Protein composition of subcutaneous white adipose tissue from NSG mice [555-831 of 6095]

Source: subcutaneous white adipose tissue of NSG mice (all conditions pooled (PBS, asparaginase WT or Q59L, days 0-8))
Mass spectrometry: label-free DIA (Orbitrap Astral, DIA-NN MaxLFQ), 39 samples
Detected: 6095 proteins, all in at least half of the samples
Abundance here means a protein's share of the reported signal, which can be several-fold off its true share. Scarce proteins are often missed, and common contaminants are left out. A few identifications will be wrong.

Ras-related protein Rab-33B (Rab33b): 300 ppm, seen in 38 of 39; Large ribosomal subunit protein uL11 (Rpl12): 300 ppm; Proteasome subunit beta type-7 (Psmb7): 300 ppm; Protein SET (Set): 290 ppm; NADH dehydrogenase [ubiquinone] flavoprotein 1, mitochondrial (Ndufv1): 290 ppm; Glutamine amidotransferase-like class 1 domain-containing protein 3, mitochondrial (Gatd3): 290 ppm; UV excision repair protein RAD23 homolog B (Rad23b): 290 ppm; Myeloid-derived growth factor (Mydgf): 290 ppm; Core histone macro-H2A.1 (Macroh2a1): 290 ppm; Putative hydrolase DDAH2 (Ddah2): 290 ppm; Large ribosomal subunit protein eL15 (Rpl15): 290 ppm; Complement factor B (Cfb): 290 ppm; Reticulocalbin-3 (Rcn3): 290 ppm; Ribosome-binding protein 1 (Rrbp1): 290 ppm; Scaffold protein ILK (Ilk): 290 ppm; Large ribosomal subunit protein uL6 (Rpl9): 290 ppm; Hydroxysteroid dehydrogenase-like protein 2 (Hsdl2): 290 ppm; Sodium/potassium-transporting ATPase subunit alpha-1 (Atp1a1): 290 ppm; Large ribosomal subunit protein eL13 (Rpl13): 290 ppm; CDGSH iron-sulfur domain-containing protein 1 (Cisd1): 290 ppm; Small ribosomal subunit protein eS8 (Rps8): 290 ppm; Nascent polypeptide-associated complex subunit alpha, muscle-specific form (Naca): 290 ppm; Heterogeneous nuclear ribonucleoprotein H (Hnrnph1): 290 ppm; Actin-related protein 2/3 complex subunit 2 (Arpc2): 290 ppm; Acetyl-Coenzyme A acetyltransferase 3 (Acat3): 290 ppm; Acylphosphatase-2 (Acyp2): 290 ppm; Proteasome subunit alpha type-1 (Psma1): 290 ppm; Deoxynucleoside triphosphate triphosphohydrolase SAMHD1 (Samhd1): 290 ppm; Laminin subunit alpha-2 (Lama2): 280 ppm.
Reticulon-4 (Rtn4): 280 ppm; Phosphatidylinositol-3-phosphatase SAC1 (Sacm1l): 280 ppm; Integrin beta-1 (Itgb1): 280 ppm; Alpha-soluble NSF attachment protein (Napa): 280 ppm; Complement factor H (Cfh): 280 ppm; Coactosin-like protein (Cotl1): 280 ppm; Troponin T, fast skeletal muscle (Tnnt3): 280 ppm; Heterogeneous nuclear ribonucleoproteins C1/C2 (Hnrnpc): 280 ppm; Bifunctional purine biosynthesis protein ATIC (Atic): 280 ppm; Ras-related protein Rap-1b (Rap1b): 280 ppm; Glycerol-3-phosphate acyltransferase 3 (Gpat3): 280 ppm; Glyoxylate reductase/hydroxypyruvate reductase (Grhpr): 280 ppm; Sterol-4-alpha-carboxylate 3-dehydrogenase, decarboxylating (Nsdhl): 280 ppm; Large ribosomal subunit protein uL18 (Rpl5): 280 ppm; NADH dehydrogenase [ubiquinone] 1 alpha subcomplex subunit 8 (Ndufa8): 280 ppm; Collagen alpha-1(XIV) chain (Col14a1): 280 ppm; Pyridoxal kinase (Pdxk): 280 ppm; Spectrin beta chain (Sptbn2): 280 ppm; Small ribosomal subunit protein eS19 (Rps19): 280 ppm; Inositol monophosphatase 1 (Impa1): 280 ppm; Rab GDP dissociation inhibitor alpha (Gdi1): 270 ppm; NADH dehydrogenase [ubiquinone] 1 beta subcomplex subunit 5, mitochondrial (Ndufb5): 270 ppm; Tartrate-resistant acid phosphatase type 5 (Acp5): 270 ppm; Lamin-B2 (Lmnb2): 270 ppm; Macrophage mannose receptor 1 (Mrc1): 270 ppm; Sarcoplasmic/endoplasmic reticulum calcium ATPase 2 (Atp2a2): 270 ppm; Endoplasmic reticulum resident protein 29 (Erp29): 270 ppm; Membrane-associated progesterone receptor component 1 (Pgrmc1): 270 ppm; Copine-3 (Cpne3): 270 ppm.
Thioredoxin-like protein 1 (Txnl1): 270 ppm; Src substrate cortactin (Cttn): 270 ppm; Inter-alpha-trypsin inhibitor heavy chain H3 (Itih3): 270 ppm; Non-selective voltage-gated ion channel VDAC3 (Vdac3): 270 ppm; Dolichyl-diphosphooligosaccharide--protein glycosyltransferase subunit 2 (Rpn2): 260 ppm; Plastin-3 (Pls3): 260 ppm; Endophilin-B2 (Sh3glb2): 260 ppm; GTP:AMP phosphotransferase AK3, mitochondrial (Ak3): 260 ppm; Large ribosomal subunit protein uL1 (Rpl10a): 260 ppm; Large ribosomal subunit protein uL4 (Rpl4): 260 ppm; Aspartyl aminopeptidase (Dnpep): 260 ppm; Annexin A7 (Anxa7): 260 ppm; Serotransferrin (Tf): 260 ppm; Cytoglobin (Cygb): 260 ppm; Acyl-coenzyme A thioesterase 2, mitochondrial (Acot2): 260 ppm; Chloride intracellular channel protein 1 (Clic1): 260 ppm; Heterogeneous nuclear ribonucleoprotein Q (Syncrip): 260 ppm; Low molecular weight phosphotyrosine protein phosphatase (Acp1): 260 ppm; Alpha-2-antiplasmin (Serpinf2): 260 ppm; cAMP-dependent protein kinase catalytic subunit alpha (Prkaca): 260 ppm; Catechol O-methyltransferase (Comt): 260 ppm; Mitochondrial 2-oxoglutarate/malate carrier protein (Slc25a11): 260 ppm; Transcriptional activator protein Pur-alpha (Pura): 260 ppm; Heme-binding protein 1 (Hebp1): 260 ppm; Small ribosomal subunit protein uS12 (Rps23): 260 ppm; Sorbin and SH3 domain-containing protein 2 (Sorbs2): 260 ppm; Leukotriene A-4 hydrolase (Lta4h): 260 ppm; EH domain-containing protein 4 (Ehd4): 250 ppm; Poly(rC)-binding protein 2 (Pcbp2): 250 ppm.
Serine/arginine-rich splicing factor 1 (Srsf1): 250 ppm; Enoyl-CoA delta isomerase 2 (Eci2): 250 ppm; Cytochrome c1, heme protein, mitochondrial (Cyc1): 250 ppm; Pigment epithelium-derived factor (Serpinf1): 250 ppm; Cysteine and glycine-rich protein 1 (Csrp1): 250 ppm; NADH dehydrogenase [ubiquinone] 1 beta subcomplex subunit 6 (Ndufb6): 250 ppm; NADH dehydrogenase [ubiquinone] 1 alpha subcomplex subunit 6 (Ndufa6): 250 ppm; Peripherin (Prph): 250 ppm; Coatomer subunit beta' (Copb2): 250 ppm; Phosphoserine aminotransferase (Psat1): 250 ppm; Cytosol aminopeptidase (Lap3): 250 ppm; Large ribosomal subunit protein uL30 (Rpl7): 250 ppm; Basal cell adhesion molecule (Bcam): 250 ppm; H-2 class I histocompatibility antigen, Q10 alpha chain (H2-Q10): 250 ppm; Cadherin-13 (Cdh13): 250 ppm; NADH dehydrogenase [ubiquinone] iron-sulfur protein 7, mitochondrial (Ndufs7): 250 ppm; Small ribosomal subunit protein eS4 (Rps4x): 250 ppm; Retrotransposon-like protein 1 (Rtl1): 250 ppm; C-type lectin domain family 10 member A (Clec10a): 250 ppm; Serum paraoxonase/arylesterase 1 (Pon1): 250 ppm; Adenosine 5'-monophosphoramidase HINT2 (Hint2): 250 ppm; Plasma protease C1 inhibitor (Serping1): 250 ppm; Haloacid dehalogenase-like hydrolase domain-containing protein 2 (Hdhd2): 250 ppm; Dehydrogenase/reductase SDR family member 4 (Dhrs4): 240 ppm; cAMP-dependent protein kinase type II-beta regulatory subunit (Prkar2b): 240 ppm; 3-mercaptopyruvate sulfurtransferase (Mpst): 240 ppm; Ras-related protein Rab-6A (Rab6a): 240 ppm; Transcription intermediary factor 1-beta (Trim28): 240 ppm; Ras-related protein Rab-5B (Rab5b): 240 ppm.
Splicing factor, proline- and glutamine-rich (Sfpq): 240 ppm; Glutathione S-transferase theta-1 (Gstt1): 240 ppm; Nucleosome assembly protein 1-like 4 (Nap1l4): 240 ppm; Membrane-associated progesterone receptor component 2 (Pgrmc2): 240 ppm; NADH dehydrogenase [ubiquinone] 1 beta subcomplex subunit 8, mitochondrial (Ndufb8): 240 ppm; GDH/6PGL endoplasmic bifunctional protein (H6pd): 240 ppm; Dihydropteridine reductase (Qdpr): 240 ppm; Intermembrane lipid transfer protein VPS13C (Vps13c): 240 ppm; Major vault protein (Mvp): 240 ppm; Hepatoma-derived growth factor (Hdgf): 240 ppm; NADH dehydrogenase [ubiquinone] 1 alpha subcomplex subunit 11 (Ndufa11): 240 ppm; Heterogeneous nuclear ribonucleoprotein L (Hnrnpl): 240 ppm; Paralemmin-1 (Palm): 240 ppm; Small nuclear ribonucleoprotein Sm D3 (Snrpd3): 240 ppm; Protein canopy homolog 2 (Cnpy2): 240 ppm; Beta-1-syntrophin (Sntb1): 240 ppm; RNA-binding protein 3 (Rbm3): 240 ppm; Actin-related protein 2/3 complex subunit 1B (Arpc1b): 240 ppm; cAMP-dependent protein kinase type II-alpha regulatory subunit (Prkar2a): 230 ppm; Ras-related protein Rab-2A (Rab2a): 230 ppm; Tubulin beta-2A chain (Tubb2a): 230 ppm; V-type proton ATPase subunit E 1 (Atp6v1e1): 230 ppm; Hypoxia up-regulated protein 1 (Hyou1): 230 ppm; Ras-related protein Rab-14 (Rab14): 230 ppm; 1,4-alpha-glucan-branching enzyme (Gbe1): 230 ppm; DNA damage-binding protein 1 (Ddb1): 230 ppm; Aldo-keto reductase family 1 member B1 (Akr1b1): 230 ppm; V-type proton ATPase subunit B, brain isoform (Atp6v1b2): 230 ppm; Transmembrane protein 120A (Tmem120a): 230 ppm.
Prolow-density lipoprotein receptor-related protein 1 (Lrp1): 230 ppm; Fibronectin (Fn1): 230 ppm; 55 kDa erythrocyte membrane protein (Mpp1): 230 ppm; Protein LZIC (Lzic): 230 ppm; Diamine oxidase [copper-containing] (Aoc1): 230 ppm, seen in 29 of 39; AP-2 complex subunit alpha-2 (Ap2a2): 230 ppm; SH3 domain-binding glutamic acid-rich-like protein 3 (Sh3bgrl3): 230 ppm; Glutathione S-transferase theta-2 (Gstt2): 230 ppm; Tensin-1 (Tns1): 230 ppm; N-acetylneuraminate-9-phosphate synthase (Nans): 230 ppm; Eukaryotic translation initiation factor 5 (Eif5): 230 ppm; V-type proton ATPase catalytic subunit A (Atp6v1a): 230 ppm; Cytochrome b-c1 complex subunit 7 (Uqcrb): 230 ppm; Septin-11 (Septin11): 230 ppm; UTP--glucose-1-phosphate uridylyltransferase (Ugp2): 230 ppm; Heterogeneous nuclear ribonucleoprotein F (Hnrnpf): 230 ppm; Lipoprotein lipase (Lpl): 230 ppm; Cystatin-C (Cst3): 230 ppm; Plectin (Plec): 230 ppm; Vigilin (Hdlbp): 220 ppm; Small ribosomal subunit protein eS6 (Rps6): 220 ppm; Radixin (Rdx): 220 ppm; Phospholipid hydroperoxide glutathione peroxidase GPX4 (Gpx4): 220 ppm; Thioredoxin domain-containing protein 5 (Txndc5): 220 ppm; Small glutamine-rich tetratricopeptide repeat-containing protein alpha (Sgta): 220 ppm; Dihydroxyacetone phosphate acyltransferase (Gnpat): 220 ppm; GrpE protein homolog 1, mitochondrial (Grpel1): 220 ppm; Guanine nucleotide-binding protein subunit alpha-11 (Gna11): 220 ppm; T-complex protein 1 subunit zeta (Cct6a): 220 ppm.
Calpain-2 catalytic subunit (Capn2): 220 ppm; Small ribosomal subunit protein uS15 (Rps13): 220 ppm; Tumor protein D54 (Tpd52l2): 220 ppm; Isocitrate dehydrogenase [NAD] subunit gamma 1, mitochondrial (Idh3g): 220 ppm; Transmembrane emp24 domain-containing protein 10 (Tmed10): 220 ppm; Lysosome-associated membrane glycoprotein 2 (Lamp2): 220 ppm; Large ribosomal subunit protein uL29 (Rpl35): 220 ppm; NADH dehydrogenase [ubiquinone] 1 alpha subcomplex subunit 7 (Ndufa7): 220 ppm; Serine hydrolase RBBP9 (Rbbp9): 220 ppm; Pyruvate dehydrogenase protein X component, mitochondrial (Pdhx): 220 ppm; T-complex protein 1 subunit gamma (Cct3): 220 ppm; Protein kinase C and casein kinase substrate in neurons protein 2 (Pacsin2): 220 ppm; Dehydrogenase/reductase SDR family member 7 (Dhrs7): 220 ppm; Peroxisomal biogenesis factor 19 (Pex19): 220 ppm; Ras-related protein R-Ras (Rras): 220 ppm; Adenylyl cyclase-associated protein 1 (Cap1): 210 ppm; Disabled homolog 2 (Dab2): 210 ppm; Dynactin subunit 2 (Dctn2): 210 ppm; Zyxin (Zyx): 210 ppm; UDP-glucose 4-epimerase (Gale): 210 ppm; RNA-binding protein EWS (Ewsr1): 210 ppm; Proliferation-associated protein 2G4 (Pa2g4): 210 ppm; Polyadenylate-binding protein 1 (Pabpc1): 210 ppm; F-actin-capping protein subunit alpha-1 (Capza1): 210 ppm; Eukaryotic initiation factor 4A-II (Eif4a2): 210 ppm; Septin-7 (Septin7): 210 ppm; Eukaryotic translation initiation factor 4B (Eif4b): 210 ppm; NADH dehydrogenase [ubiquinone] 1 alpha subcomplex subunit 12 (Ndufa12): 210 ppm; Small ribosomal subunit protein eS7 (Rps7): 210 ppm.
Large ribosomal subunit protein eL21 (Rpl21): 210 ppm; Serine/arginine-rich splicing factor 6 (Srsf6): 210 ppm; Rho GDP-dissociation inhibitor 2 (Arhgdib): 210 ppm; 26S proteasome regulatory subunit 6A (Psmc3): 210 ppm; DnaJ homolog subfamily C member 3 (Dnajc3): 210 ppm; T-complex protein 1 subunit alpha (Tcp1): 210 ppm; Deoxyguanosine kinase, mitochondrial (Dguok): 210 ppm, seen in 38 of 39; Metalloreductase STEAP4 (Steap4): 210 ppm; rRNA 2'-O-methyltransferase fibrillarin (Fbl): 210 ppm; Aspartoacylase (Aspa): 210 ppm; von Willebrand factor A domain-containing protein 5A (Vwa5a): 210 ppm; PDZ and LIM domain protein 5 (Pdlim5): 210 ppm; Aminopeptidase N (Anpep): 210 ppm; Eukaryotic translation initiation factor 2 subunit 1 (Eif2s1): 210 ppm; Ornithine aminotransferase, mitochondrial (Oat): 200 ppm; Clathrin light chain B (Cltb): 200 ppm; Collagen alpha-1(V) chain (Col5a1): 200 ppm; Sodium/potassium-transporting ATPase subunit alpha-2 (Atp1a2): 200 ppm; Ras-related protein Rab-18 (Rab18): 200 ppm; Cathepsin Z (Ctsz): 200 ppm; Sulfide:quinone oxidoreductase, mitochondrial (Sqor): 200 ppm; Glutathione S-transferase Mu 5 (Gstm5): 200 ppm; Proteasome subunit beta type-8 (Psmb8): 200 ppm; Integrin alpha-7 (Itga7): 200 ppm; Utrophin (Utrn): 200 ppm; GTPase IMAP family member 4 (Gimap4): 200 ppm; Acyl carrier protein, mitochondrial (Ndufab1): 200 ppm; Amine oxidase [flavin-containing] A (Maoa): 200 ppm; 26S proteasome regulatory subunit 6B (Psmc4): 200 ppm.
Cytochrome b5 type B (Cyb5b): 200 ppm; Succinate--CoA ligase [ADP/GDP-forming] subunit alpha, mitochondrial (Suclg1): 200 ppm; Kinesin light chain 4 (Klc4): 200 ppm; Caveolae-associated protein 3 (Cavin3): 200 ppm; NADH dehydrogenase [ubiquinone] 1 beta subcomplex subunit 9 (Ndufb9): 200 ppm; Epoxide hydrolase 1 (Ephx1): 200 ppm; Complement component C7 (C7): 200 ppm; Biliverdin reductase A (Blvra): 200 ppm; Aminopeptidase B (Rnpep): 200 ppm; Probable ATP-dependent RNA helicase DDX17 (Ddx17): 200 ppm; ADP-ribosylation factor-like protein 1 (Arl1): 200 ppm; Methylglutaconyl-CoA hydratase, mitochondrial (Auh): 200 ppm; Heat shock protein 75 kDa, mitochondrial (Trap1): 200 ppm; Signal peptidase complex catalytic subunit SEC11A (Sec11a): 200 ppm; Fascin (Fscn1): 200 ppm; Ferroptosis suppressor protein 1 (Aifm2): 200 ppm; Far upstream element-binding protein 2 (Khsrp): 200 ppm; Inter-alpha-trypsin inhibitor heavy chain H2 (Itih2): 200 ppm; Translocon-associated protein subunit alpha (Ssr1): 200 ppm; U1 small nuclear ribonucleoprotein 70 kDa (Snrnp70): 200 ppm; MICOS complex subunit Mic19 (Chchd3): 200 ppm; 182 kDa tankyrase-1-binding protein (Tnks1bp1): 190 ppm; Large ribosomal subunit protein uL3 (Rpl3): 190 ppm; Activated RNA polymerase II transcriptional coactivator p15 (Sub1): 190 ppm; Retinoid-binding protein 7 (Rbp7): 190 ppm; Platelet-activating factor acetylhydrolase IB subunit beta (Pafah1b1): 190 ppm; Leucine-rich repeat-containing protein 59 (Lrrc59): 190 ppm; Versican core protein (Vcan): 190 ppm; AP-2 complex subunit mu (Ap2m1): 190 ppm.
Amino acid transporter heavy chain SLC3A2 (Slc3a2): 190 ppm; A-kinase anchor protein 12 (Akap12): 190 ppm; Glycerol-3-phosphate phosphatase (Pgp): 190 ppm; Carboxypeptidase Q (Cpq): 190 ppm; Importin subunit beta-1 (Kpnb1): 190 ppm; Collagen alpha-1(IV) chain (Col4a1): 190 ppm, seen in 38 of 39; Proteasome subunit beta type-10 (Psmb10): 190 ppm; Polypyrimidine tract-binding protein 1 (Ptbp1): 190 ppm; Band 3 anion transport protein (Slc4a1): 190 ppm; S-adenosylmethionine synthase isoform type-2 (Mat2a): 190 ppm; Lysosome-associated membrane glycoprotein 1 (Lamp1): 190 ppm; S-phase kinase-associated protein 1 (Skp1): 190 ppm; Voltage-gated monoatomic cation channel TMEM109 (Tmem109): 190 ppm; DnaJ homolog subfamily A member 2 (Dnaja2): 190 ppm; Vesicle-trafficking protein SEC22b (Sec22b): 190 ppm; Coatomer subunit epsilon (Cope): 190 ppm.